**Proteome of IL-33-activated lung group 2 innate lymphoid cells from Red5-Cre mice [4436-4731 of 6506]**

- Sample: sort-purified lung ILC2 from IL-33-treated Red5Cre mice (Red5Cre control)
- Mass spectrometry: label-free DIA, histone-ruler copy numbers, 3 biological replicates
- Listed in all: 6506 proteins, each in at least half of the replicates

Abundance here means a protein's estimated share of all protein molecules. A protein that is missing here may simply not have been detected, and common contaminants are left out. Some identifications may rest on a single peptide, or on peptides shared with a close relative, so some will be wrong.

LIM domain transcription factor LMO4 (Lmo4): 1.1 ppm; Origin recognition complex subunit 1 (Orc1): 1.1 ppm; Centromere protein C (Cenpc): 1.1 ppm; Periostin (Postn): 1.1 ppm; Transmembrane protein 115 (Tmem115): 1.1 ppm; Receptor expression-enhancing protein 3 (Reep3): 1.1 ppm; MAP kinase-activated protein kinase 2 (Mapkapk2): 1.1 ppm; Multidrug resistance-associated protein 1 (Abcc1): 1.1 ppm; Zinc finger protein 511 (Znf511): 1.1 ppm; Lysosomal thioesterase PPT2 (Ppt2): 1.1 ppm; TAF5-like RNA polymerase II p300/CBP-associated factor-associated factor 65 kDa subunit 5L (Taf5l): 1.1 ppm; Trafficking protein particle complex subunit 12 (Trappc12): 1.1 ppm; Chromosome transmission fidelity protein 18 homolog (Chtf18): 1.1 ppm; ADP-ribosylation factor-like protein 5A (Arl5a): 1.1 ppm; Late secretory pathway protein AVL9 homolog (Avl9): 1.1 ppm; N-acetylglucosamine-6-sulfatase (Gns): 1.1 ppm; DNA-binding protein Rfx5 (Rfx5): 1.1 ppm; Protein Wiz (Wiz): 1.1 ppm; Centrin-3 (Cetn3): 1.1 ppm; Flavin-containing monooxygenase 1 (Fmo1): 1.1 ppm; Kelch-like protein 25 (Klhl25): 1.1 ppm; DnaJ homolog subfamily B member 12 (Dnajb12): 1.1 ppm; Transmembrane protein 41B (Tmem41b): 1.1 ppm; Translocation protein SEC62 (Sec62): 1.1 ppm; Peroxisomal N(1)-acetyl-spermine/spermidine oxidase (Paox): 1.1 ppm; FSD1-like protein (Fsd1l): 1.1 ppm.
Probable RNA polymerase II nuclear localization protein SLC7A6OS (Slc7a6os): 1.1 ppm; Alpha-N-acetylglucosaminidase (Naglu): 1.1 ppm; Vascular endothelial zinc finger 1 (Vezf1): 1.1 ppm; Ankyrin repeat and LEM domain-containing protein 2 (Ankle2): 1.1 ppm; WASH complex subunit 4 (Washc4): 1.1 ppm; Histone-lysine N-methyltransferase SMYD3 (Smyd3): 1.1 ppm; SPRY domain-containing protein 7 (Spryd7): 1.1 ppm; Golgin subfamily A member 2 (Golga2): 1.1 ppm; [Pyruvate dehydrogenase (acetyl-transferring)] kinase isozyme 1, mitochondrial (Pdk1): 1.1 ppm; Ras-related protein Rab-4A (Rab4a): 1.1 ppm; Palmitoyltransferase ZDHHC13 (Zdhhc13): 1.1 ppm; Arylsulfatase B (Arsb): 1.1 ppm; Lon protease homolog 2, peroxisomal (Lonp2): 1.1 ppm; Zinc finger protein 131 (Znf131): 1.1 ppm; Transketolase-like protein 2 (Tktl2): 1.1 ppm; Protein FAM76B (Fam76b): 1.1 ppm; M-phase phosphoprotein 6 (Mphosph6): 1.1 ppm; Sphingosine-1-phosphate phosphatase 1 (Sgpp1): 1.1 ppm; Target of rapamycin complex subunit LST8 (Mlst8): 1.1 ppm; Core histone macro-H2A.2 (Macroh2a2): 1.1 ppm; Leukocyte antigen CD37 (Cd37): 1.1 ppm; Mediator of DNA damage checkpoint protein 1 (Mdc1): 1.1 ppm; Immunoglobulin kappa chain variable 12-41 (Igkv12-41): 1.1 ppm, detected in 2 of 3; CTD nuclear envelope phosphatase 1 (Ctdnep1): 1.1 ppm; Cell division cycle protein 27 homolog (Cdc27): 1.1 ppm; Little elongation complex subunit 1 (Ice1): 1.1 ppm.
Histone lysine acetyltransferase CREBBP (Crebbp): 1.1 ppm; Coilin (Coil): 1.1 ppm; Ran-binding protein 10 (Ranbp10): 1.1 ppm; Cytochrome c oxidase assembly protein COX20, mitochondrial (Cox20): 1.1 ppm; Band 3 anion transport protein (Slc4a1): 1.1 ppm; Pre-mRNA cleavage complex 2 protein Pcf11 (Pcf11): 1.1 ppm; Nuclear envelope phosphatase-regulatory subunit 1 (Cnep1r1): 1 ppm; Sentrin-specific protease 1 (Senp1): 1 ppm; 28S rRNA (cytosine-C(5))-methyltransferase (Nsun5): 1 ppm; Gem (Nuclear organelle) associated protein 4 (Gemin4): 1 ppm; Ubiquinone biosynthesis O-methyltransferase, mitochondrial (Coq3): 1 ppm; NHL repeat-containing protein 3 (Nhlrc3): 1 ppm; GPI inositol-deacylase (Pgap1): 1 ppm; Coiled-coil domain-containing protein 92 (Ccdc92): 1 ppm; Anoctamin-10 (Ano10): 1 ppm; TRAF-type zinc finger domain-containing protein 1 (Trafd1): 1 ppm; Eukaryotic translation initiation factor 4E transporter (Eif4enif1): 1 ppm; Ras-related protein Ral-B (Ralb): 1 ppm; Nonsense-mediated mRNA decay factor SMG9 (Smg9): 1 ppm; Death domain-associated protein 6 (Daxx): 1 ppm; Alpha-N-acetylgalactosaminide alpha-2,6-sialyltransferase 3 (St6galnac3): 1 ppm, detected in 2 of 3; Palmitoyltransferase ZDHHC21 (Zdhhc21): 1 ppm; Profilin-2 (Pfn2): 1 ppm; tRNA-splicing endonuclease subunit Sen54 (Tsen54): 1 ppm; Rho GTPase-activating protein 26 (Arhgap26): 1 ppm; Germinal-center associated nuclear protein (Mcm3ap): 1 ppm.
Transcription factor 7 (Tcf7): 1 ppm; C2 domain-containing protein 5 (C2cd5): 1 ppm; Trafficking protein particle complex subunit 13 (Trappc13): 1 ppm; CDP-diacylglycerol--glycerol-3-phosphate 3-phosphatidyltransferase, mitochondrial (Pgs1): 1 ppm; KH homology domain-containing protein 4 (Khdc4): 1 ppm; PHD finger protein 10 (Phf10): 1 ppm; Ras and Rab interactor-like protein (Rinl): 1 ppm; Activating signal cointegrator 1 complex subunit 3 (Ascc3): 1 ppm; Kinesin-like protein KIF3B (Kif3b): 1 ppm; Target of Myb1 membrane trafficking protein (Tom1): 1 ppm; Cyclic AMP-dependent transcription factor ATF-1 (Atf1): 1 ppm; C-C chemokine receptor type 2 (Ccr2): 1 ppm; ATP synthase mitochondrial F1 complex assembly factor 1 (Atpaf1): 1 ppm; E3 ubiquitin-protein ligase TRIM65 (Trim65): 1 ppm; Aurora kinase B (Aurkb): 1 ppm; E3 ubiquitin-protein transferase MAEA (Maea): 1 ppm; Solute carrier family 25 member 32 (Slc25a32): 1 ppm; Dolichyldiphosphatase 1 (Dolpp1): 1 ppm; tRNA (guanine(26)-N(2))-dimethyltransferase (Trmt1): 1 ppm; Mediator of RNA polymerase II transcription subunit 12 (Med12): 1 ppm; E3 ubiquitin-protein ligase ARIH2 (Arih2): 1 ppm; COX assembly mitochondrial protein 2 homolog (Cmc2): 1 ppm, detected in 2 of 3; Protein YIPF3 (Yipf3): 1 ppm; Oxysterol-binding protein-related protein 2 (Osbpl2): 1 ppm; Chromosome transmission fidelity protein 8 homolog (Chtf8): 1 ppm; E3 SUMO-protein ligase PIAS1 (Pias1): 1 ppm.
Large subunit GTPase 1 homolog (Lsg1): 1 ppm; Protein farnesyltransferase subunit beta (Fntb): 1 ppm; Coiled-coil and C2 domain-containing protein 1A (Cc2d1a): 1 ppm; Lipoma-preferred partner homolog (Lpp): 1 ppm; Origin recognition complex subunit 2 (Orc2): 0.99 ppm; Cyclin-C (Ccnc): 0.99 ppm; Mediator of RNA polymerase II transcription subunit 24 (Med24): 0.99 ppm; Mediator of RNA polymerase II transcription subunit 14 (Med14): 0.99 ppm; Sphingomyelin phosphodiesterase 2 (Smpd2): 0.99 ppm; DENN domain-containing protein 2D (Dennd2d): 0.99 ppm; Nuclear receptor-binding factor 2 (Nrbf2): 0.99 ppm; Zinc finger CCHC domain-containing protein 17 (Zcchc17): 0.99 ppm; Cyclin-dependent kinase 13 (Cdk13): 0.99 ppm; UPF0462 protein C4orf33 homolog (D3Ertd751e): 0.99 ppm; Rab9 effector protein with kelch motifs (Rabepk): 0.98 ppm; Surfeit locus protein 2 (Surf2): 0.98 ppm; DNA excision repair protein ERCC-1 (Ercc1): 0.98 ppm; Retinol dehydrogenase 13 (Rdh13): 0.98 ppm; Protein FMC1 homolog (Fmc1): 0.98 ppm; Soluble calcium-activated nucleotidase 1 (Cant1): 0.98 ppm; Methylcrotonoyl-CoA carboxylase beta chain, mitochondrial (Mccc2): 0.98 ppm; Retinoic acid-induced protein 3 (Gprc5a): 0.98 ppm; GDP-fucose protein O-fucosyltransferase 2 (Pofut2): 0.98 ppm; Integrator complex assembly factor BRAT1 (Brat1): 0.98 ppm; Actin-related protein 8 (Actr8): 0.98 ppm; Bromodomain-containing protein 7 (Brd7): 0.97 ppm.
Biogenesis of lysosome-related organelles complex 1 subunit 6 (Bloc1s6): 0.97 ppm; NF-kappa-B inhibitor-interacting Ras-like protein 2 (Nkiras2): 0.97 ppm; SH3 domain-binding glutamic acid-rich-like protein 2 (Sh3bgrl2): 0.97 ppm; Ubiquinol-cytochrome c reductase complex assembly factor 5 (Uqcc5): 0.97 ppm; dCTP pyrophosphatase 1 (Dctpp1): 0.97 ppm; Tetratricopeptide repeat protein 7A (Ttc7a): 0.97 ppm; Casein kinase I isoform gamma-3 (Csnk1g3): 0.97 ppm; Threonylcarbamoyladenosine tRNA methylthiotransferase (Cdkal1): 0.96 ppm; Vacuolar protein sorting-associated protein 11 homolog (Vps11): 0.96 ppm; M-phase phosphoprotein 8 (Mphosph8): 0.96 ppm; STAM-binding protein (Stambp): 0.96 ppm; RNA-binding protein FXR2 (Fxr2): 0.96 ppm; High affinity cationic amino acid transporter 1 (Slc7a1): 0.96 ppm; ADP-ribosyl cyclase/cyclic ADP-ribose hydrolase 1 (Cd38): 0.96 ppm; Hypoxia-inducible factor 1-alpha inhibitor (Hif1an): 0.96 ppm; ETS-related transcription factor Elf-4 (Elf4): 0.96 ppm; Zinc finger protein 346 (Znf346): 0.95 ppm; Kininogen-1 (Kng1): 0.95 ppm, detected in 2 of 3; Mediator of RNA polymerase II transcription subunit 31 (Med31): 0.95 ppm; Mediator of RNA polymerase II transcription subunit 1 (Med1): 0.95 ppm; Splicing factor, suppressor of white-apricot homolog (Sfswap): 0.95 ppm; Selenoprotein S (Selenos): 0.95 ppm; UDP-glucuronic acid decarboxylase 1 (Uxs1): 0.95 ppm; Serine/threonine-protein phosphatase with EF-hands 2 (Ppef2): 0.94 ppm; Creatine kinase M-type (Ckm): 0.94 ppm; Single-stranded DNA-binding protein 3 (Ssbp3): 0.94 ppm.
Chitinase domain-containing protein 1 (Chid1): 0.94 ppm; E1A-binding protein p400 (Ep400): 0.94 ppm; Ral GTPase-activating protein subunit beta (Ralgapb): 0.94 ppm; Cytospin-B (Specc1): 0.94 ppm; Ras association domain-containing protein 1 (Rassf1): 0.94 ppm; Ankyrin repeat domain-containing protein 54 (Ankrd54): 0.94 ppm; INO80 complex subunit E (Ino80e): 0.94 ppm; Protein cereblon (Crbn): 0.94 ppm; HAUS augmin-like complex subunit 1 (Haus1): 0.94 ppm; UAP56-interacting factor (Fyttd1): 0.93 ppm; Splicing regulator SDE2 (Sde2): 0.93 ppm; Serine protease inhibitor A3K (Serpina3k): 0.93 ppm; RISC-loading complex subunit TARBP2 (Tarbp2): 0.93 ppm; Heat shock factor protein 1 (Hsf1): 0.93 ppm; Laminin subunit beta-3 (Lamb3): 0.93 ppm; Pseudouridylate synthase RPUSD2 (Rpusd2): 0.93 ppm; Dol-P-Glc:Glc(2)Man(9)GlcNAc(2)-PP-Dol alpha-1,2-glucosyltransferase (Alg10b): 0.93 ppm; 2-oxoisovalerate dehydrogenase subunit beta, mitochondrial (Bckdhb): 0.93 ppm; Splicing factor, arginine/serine-rich 19 (Scaf1): 0.93 ppm; Bromodomain-containing protein 8 (Brd8): 0.93 ppm; N-acylethanolamine-hydrolyzing acid amidase (Naaa): 0.93 ppm; Serine/threonine-protein phosphatase 4 regulatory subunit 1 (Ppp4r1): 0.93 ppm; Solute carrier family 2, facilitated glucose transporter member 1 (Slc2a1): 0.92 ppm; Transmembrane protein 186 (Tmem186): 0.92 ppm; Huntingtin (Htt): 0.92 ppm; Ectopic P granules protein 5 homolog (Epg5): 0.92 ppm.
Ppfia1 protein (Ppfia1): 0.92 ppm; Microtubule-associated protein 6 (Map6): 0.92 ppm; A-kinase anchor protein 8-like (Akap8l): 0.92 ppm; Vacuolar ATPase assembly integral membrane protein Vma21 (Vma21): 0.92 ppm; Divergent protein kinase domain 2A (Dipk2a): 0.92 ppm; Mitochondrial import receptor subunit TOM40B (Tomm40l): 0.92 ppm; Dimethyladenosine transferase 1, mitochondrial (Tfb1m): 0.92 ppm; Mediator of RNA polymerase II transcription subunit 15 (Med15): 0.92 ppm; Solute carrier family 25 member 45 (Slc25a45): 0.92 ppm; Sister chromatid cohesion protein DCC1 (DSCC1): 0.92 ppm; F-box/WD repeat-containing protein 11 (Fbxw11): 0.92 ppm; Sarcalumenin (Srl): 0.92 ppm; Putative hydrolase DDAH2 (Ddah2): 0.91 ppm; Ras-related protein Rab-3D (Rab3d): 0.91 ppm; Prothrombin (F2): 0.91 ppm; Polyprenal reductase (Srd5a3): 0.91 ppm; Trafficking protein particle complex 8 (Trappc8): 0.91 ppm; G-protein coupled receptor 68 (Gpr68): 0.91 ppm, detected in 2 of 3; Ankyrin repeat domain-containing protein 10 (Ankrd10): 0.91 ppm; HMG box domain-containing 4 (Hmgxb4): 0.91 ppm; Solute carrier family 25 member 35 (Slc25a35): 0.91 ppm; Atypical kinase COQ8B, mitochondrial (Coq8b): 0.91 ppm; Nuclear speckle splicing regulatory protein 1 (Nsrp1): 0.91 ppm; Zinc finger protein 592 (Znf592): 0.91 ppm; HAUS augmin-like complex subunit 3 (Haus3): 0.9 ppm; Bromodomain-containing protein 9 (Brd9): 0.9 ppm.
tRNA (guanosine(18)-2'-O)-methyltransferase TARBP1 (Tarbp1): 0.9 ppm; Long-chain fatty acid transport protein 4 (Slc27a4): 0.9 ppm; DNA-directed RNA polymerase I subunit RPA49 (Polr1e): 0.9 ppm; Zinc finger CCCH domain-containing protein 13 (Zc3h13): 0.9 ppm; Protein TASOR (Tasor): 0.9 ppm; HEAT repeat-containing protein 5B (Heatr5b): 0.9 ppm; Signal transducing adapter molecule 1 (Stam): 0.9 ppm; Olfactory receptor 5P55 (Or5p55/Or5p56): 0.9 ppm; STE20-related kinase adapter protein alpha (Strada): 0.9 ppm; ADP-ribosylation factor-like protein 6-interacting protein 4 (Arl6ip4): 0.9 ppm; Phenylalanine--tRNA ligase, mitochondrial (Fars2): 0.89 ppm; 2-methoxy-6-polyprenyl-1,4-benzoquinol methylase, mitochondrial (Coq5): 0.89 ppm; Protein FAM32A (Fam32a): 0.89 ppm; Anaphase-promoting complex subunit CDC26 (Cdc26): 0.89 ppm; E3 ubiquitin-protein ligase TRIM11 (Trim11): 0.89 ppm; E3 ubiquitin-protein ligase Itchy (Itch): 0.89 ppm; RILP-like protein 2 (Rilpl2): 0.88 ppm; 2-(3-amino-3-carboxypropyl)histidine synthase subunit 2 (Dph2): 0.88 ppm; DNA-directed RNA polymerase I subunit RPA2 (Polr1b): 0.88 ppm; Peptide deformylase, mitochondrial (Pdf): 0.88 ppm; Amphiphysin (Amph): 0.88 ppm; Uroporphyrinogen-III synthase (Uros): 0.88 ppm; DDB1- and CUL4-associated factor 11 (Dcaf11): 0.88 ppm; Mitofusin-2 (Mfn2): 0.88 ppm; AT-rich interactive domain-containing protein 2 (Arid2): 0.88 ppm; 5-taurinomethyluridine-[tRNA] synthase subunit GTPB3, mitochondrial (Gtpbp3): 0.88 ppm.
Adenylosuccinate synthetase isozyme 1 (Adss1): 0.87 ppm; Glutathione hydrolase 1 proenzyme (Ggt1): 0.87 ppm; Hemopexin (Hpx): 0.87 ppm; Tetratricopeptide repeat protein 27 (Ttc27): 0.87 ppm; Mitochondrial glutathione transporter SLC25A40 (Slc25a40): 0.87 ppm; Myosin-10 (Myh10): 0.87 ppm; PAXIP1-associated glutamate-rich protein 1A (Pagr1a): 0.87 ppm; Inositol hexakisphosphate and diphosphoinositol-pentakisphosphate kinase 2 (Ppip5k2): 0.87 ppm; Metallophosphoesterase 1 (Mppe1): 0.86 ppm; p53 and DNA damage-regulated protein 1 (Pdrg1): 0.86 ppm; Ceramide synthase 5 (Cers5): 0.86 ppm; Phosphoprotein associated with glycosphingolipid-enriched microdomains 1 (Pag1): 0.86 ppm; Nitric oxide-associated protein 1 (Noa1): 0.86 ppm; N-acetyllactosaminide beta-1,3-N-acetylglucosaminyltransferase 2 (B3GNT2): 0.86 ppm; Spartin (Spart): 0.85 ppm; Torsin-2A (Tor2a): 0.85 ppm; Calpain-7 (Capn7): 0.85 ppm; Regulator of G-protein signaling 3 (Rgs3): 0.85 ppm; Protein NLRC3 (Nlrc3): 0.85 ppm; Cdc42-interacting protein 4 (Trip10): 0.85 ppm; GEL complex subunit OPTI (Rab5if): 0.85 ppm; Immunity-related GTPase family Q protein (Irgq): 0.85 ppm; Interleukin-1 receptor-associated kinase 3 (Irak3): 0.85 ppm; Trafficking protein particle complex subunit 9 (Trappc9): 0.85 ppm; Dol-P-Man:Man(5)GlcNAc(2)-PP-Dol alpha-1,3-mannosyltransferase (Alg3): 0.85 ppm; Transcriptional adaptor 2B (Tada2b): 0.85 ppm.
Phosphatidylinositol 4-kinase beta (Pi4kb): 0.85 ppm; Resistin-like alpha (Retnla): 0.85 ppm; SH2B adapter protein 1 (Sh2b1): 0.84 ppm; Probable G-protein coupled receptor 132 (Gpr132): 0.84 ppm; Protein numb homolog (Numb): 0.84 ppm; DNA-3-methyladenine glycosylase (Mpg): 0.84 ppm; E3 ubiquitin-protein ligase ZNF598 (Znf598): 0.84 ppm; AT-rich interactive domain-containing protein 1B (Arid1b): 0.83 ppm; Zinc finger ZZ-type and EF-hand domain-containing protein 1 (Zzef1): 0.83 ppm; Probable RNA/DNA demethylase ALKBH6 (Alkbh6): 0.83 ppm; Transcription initiation factor TFIID subunit 12 (Taf12): 0.83 ppm, detected in 2 of 3; SLAIN motif-containing protein 1 (Slain1): 0.83 ppm; UPF0688 protein C1orf174 homolog (Q80WR5): 0.83 ppm; Oxysterol-binding protein-related protein 9 (Osbpl9): 0.83 ppm; Asparaginyl-tRNA synthetase (Nars2): 0.83 ppm; Zinc transporter ZIP11 (Slc39a11): 0.83 ppm; Kinesin-like protein KIF15 (Kif15): 0.83 ppm; Protein adenylyltransferase SelO, mitochondrial (Selenoo): 0.83 ppm; Nucleoside diphosphate kinase homolog 7 (Nme7): 0.82 ppm; Exocyst complex component 6 (Exoc6): 0.82 ppm; Egl nine homolog 1 (Egln1): 0.82 ppm; Vacuolar protein sorting-associated protein 18 homolog (Vps18): 0.82 ppm; Inhibitor of growth protein 3 (Ing3): 0.82 ppm; Ubiquitin-conjugating enzyme E2 J2 (Ube2j2): 0.82 ppm; PDZ domain-containing protein 8 (Pdzd8): 0.82 ppm; Malonyl-CoA decarboxylase, mitochondrial (Mlycd): 0.82 ppm.
Disks large homolog 1 (Dlg1): 0.82 ppm; Decapping and exoribonuclease protein (Dxo): 0.82 ppm; Serine/threonine-protein kinase ULK3 (Ulk3): 0.82 ppm; Cyclin-Y (Ccny): 0.82 ppm; Transcription initiation factor TFIID subunit 8 (Taf8): 0.81 ppm; Synergin gamma (Synrg): 0.81 ppm; Basic leucine zipper transcriptional factor ATF-like (Batf): 0.81 ppm, detected in 2 of 3; Ceroid-lipofuscinosis, neuronal 6 (Cln6): 0.81 ppm; Collagen, type VI, alpha 3 (Col6a3): 0.81 ppm; Constitutive coactivator of PPAR-gamma-like protein 2 (Fam120c): 0.81 ppm.